**Arabidopsis thaliana SCPL50 (Serine carboxypeptidase-like 50)**

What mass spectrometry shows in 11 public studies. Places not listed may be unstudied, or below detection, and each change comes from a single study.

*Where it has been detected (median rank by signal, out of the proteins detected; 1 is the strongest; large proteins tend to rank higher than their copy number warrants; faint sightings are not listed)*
- whole plant; rank 3000 of 7700 (2 studies, 2800 to 3200)
- seedling; rank 2700 of 5700 (6 studies, 2500 to 3900)
- shoot; rank 3600 of 6100 (2 studies, 3000 to 4200)
- seed; rank 4100 of 7800 (1 study)
- root; rank 4200 of 7800 (2 studies, 3500 to 4900)

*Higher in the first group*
- carbon starvation vs control with carbon [Arabidopsis thaliana Col-0 plants]: 2.1× (n=4)
- carbon starvation vs control with carbon, in atg5 knockout [Arabidopsis thaliana plants]: 1.9× (n=4)
- carbon starvation vs control with carbon, in atg7 knockout [Arabidopsis thaliana plants]: 1.5× (n=4)
- nitrogen starvation vs control with nitrogen, in atg7 knockout [Arabidopsis thaliana plants]: 1.8× (n=4)